## PABPC4L (Polyadenylate-binding protein 4-like) in Homo sapiens

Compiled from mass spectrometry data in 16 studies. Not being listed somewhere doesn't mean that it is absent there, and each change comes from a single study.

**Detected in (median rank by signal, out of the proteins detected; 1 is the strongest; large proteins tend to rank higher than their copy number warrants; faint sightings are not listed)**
RCC4 cells	rank 1300 of 6300 (1 study)
germinal vesicle oocytes	rank 1500 of 6000 (1 study)
aortic smooth muscle cells	rank 2200 of 5300 (1 study)
lung tumor	rank 1800 of 3400 (1 study)
placental villi (Homo sapiens with Zika virus)	rank 1800 of 3200 (1 study)
placental villi	rank 1900 of 3200 (1 study)
ventricular zone	rank 1700 of 2600 (1 study)
endometrium	rank 2200 of 4000 (1 study)
2-cell embryo	rank 2800 of 6100 (1 study)
HFFF2 cells (Homo sapiens with Human betaherpesvirus 5)	rank 3600 of 6800 (1 study)
HFFF2 cells	rank 3700 of 6700 (1 study)
cancer cell lines	rank 4300 of 7300 (1 study)
DAOY cells	rank 4900 of 7000 (1 study)
SW480 cells	rank 5800 of 8500 (1 study)
lung	rank 6100 of 8800 (1 study)

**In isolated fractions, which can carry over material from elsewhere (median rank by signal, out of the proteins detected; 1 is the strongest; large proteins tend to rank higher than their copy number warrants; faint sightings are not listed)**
HEK293T cells, microsomes	rank 1200 of 6400 (1 study)

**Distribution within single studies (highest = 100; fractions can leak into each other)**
fractions of HEK293T cells: microsomes 100, REEP5-positive ER membrane vesicles 26, whole 26
fractions of HEK293T cells: microsomes 100, SEC61b-positive ER membrane vesicles 63, whole 23

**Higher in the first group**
H9 human embryonic stem cells differentiating into induced neurons by NGN2 induction; day 1 vs day 0 of neuronal differentiation: 1.4-fold (n=2)
human naive pluripotent stem cells differentiated in 2D culture toward trophectoderm; 2% DMSO vs N2B27 medium without DMSO: 2.3-fold

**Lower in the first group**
embryoid bodies differentiated from human H9 embryonic stem cells vs human H9 embryonic stem cells; embryoid body differentiation vs undifferentiated stem cells: 1.5-fold (n=3)
H9 human embryonic stem cells differentiating into induced neurons by NGN2 induction; day 4 vs day 0 of neuronal differentiation: 1.5-fold (n=2)
H9 human embryonic stem cells differentiating into induced neurons by NGN2 induction; day 6 vs day 0 of neuronal differentiation: 1.9-fold (n=2)
H9 human embryonic stem cells differentiating into induced neurons by NGN2 induction; day 8 vs day 0 of neuronal differentiation: 1.7-fold (n=2)
H9 human embryonic stem cells differentiating into induced neurons by NGN2 induction; day 10 vs day 0 of neuronal differentiation: 2-fold (n=2)
H9 human embryonic stem cells differentiating into induced neurons by NGN2 induction; day 12 vs day 0 of neuronal differentiation: 2.6-fold (n=2)

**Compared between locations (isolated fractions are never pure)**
human HEK293T cells expressing cleavable epitope-tagged REEP5; microsomes vs cell lysate: 3.7-fold higher (n=3)
human HEK293T cells expressing cleavable epitope-tagged SEC61b; microsomes vs cell lysate: 4.1-fold higher (n=3)